**Rhbdd2 Rhomboid domain-containing protein 2, Mus musculus [Q8VEK2]**

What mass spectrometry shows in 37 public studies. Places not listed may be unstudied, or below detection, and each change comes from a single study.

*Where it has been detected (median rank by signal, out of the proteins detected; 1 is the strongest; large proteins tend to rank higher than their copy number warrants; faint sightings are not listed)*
- primary neurons | rank 3000 of 9200 (1 study)
- brain endothelial cells | rank 2300 of 5200 (2 studies, 2000 to 2500)
- subcutaneous adipose tissue | rank 4000 of 8700 (1 study)
- forebrain excitatory neurons | rank 3100 of 4700 (1 study)
- cortical neurons | rank 3600 of 6000 (1 study)
- astrocytes | rank 3800 of 6800 (2 studies, 3200 to 4400)
- retina | rank 3800 of 6500 (2 studies, 3600 to 4000)
- hippocampal neurons | rank 4200 of 8000 (1 study)
- visceral adipose tissue | rank 4400 of 8700 (1 study)
- brown adipose tissue | rank 4000 of 7000 (2 studies)
- brain | rank 3900 of 6700 (9 studies, middle half 3600 to 4300)
- cerebral cortex | rank 4200 of 7000 (1 study)
- hippocampus | rank 4100 of 6300 (2 studies, 3600 to 4700)
- pancreatic islets | rank 5000 of 8500 (2 studies, 4700 to 5200)
- testis | rank 5100 of 8500 (2 studies, 4700 to 5600)
- colon | rank 5700 of 9400 (2 studies, 4700 to 6800)
- thalamus | rank 5900 of 8800 (1 study)

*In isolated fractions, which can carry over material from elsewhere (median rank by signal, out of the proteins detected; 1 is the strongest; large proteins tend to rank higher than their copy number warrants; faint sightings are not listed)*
- brain, extracellular vesicles | rank 1000 of 3700 (1 study)

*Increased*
- EpCAM+ colonic epithelial cells sorted from distal colon of C57BL/6 mice | wild-type C. rodentium-attached cells (6 dpi) vs uninfected | 1.4x (n=3)
- EpCAM+ colonic epithelial cells sorted from distal colon of C57BL/6 mice | CRM12 C. rodentium-attached cells (6 dpi) vs uninfected | 1.8x (n=3)
- hippocampus of 10-week-old male mice | CMTR1 conditional knockout (Emx1-Cre) vs wild type | 1.3x (n=4)
- CD11b-positive microglia isolated from cerebrum of mice | APP NL-G-F knock-in vs wild type, 12 months old | quantified only in APP-KI 12 mo (n=3)

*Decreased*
- brown adipose tissue of mice | Emc3 knockout vs floxed control | 2.1x (n=3)
- kidney of C57BL/6J mice | 4 weeks vs 1 week of age | 2.8x (n=10)
- sorted male germ cells from mouse testis | round spermatids vs late diplotene spermatocytes | 1.7x (n=3)

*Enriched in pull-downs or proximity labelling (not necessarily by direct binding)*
- biotin-phenol proximity-labeled streptavidin pull-downs from AAV-infected primary mouse cortical neurons | APEX2-CDK3 proximity labeling vs control AAV | 3.3x (n=3)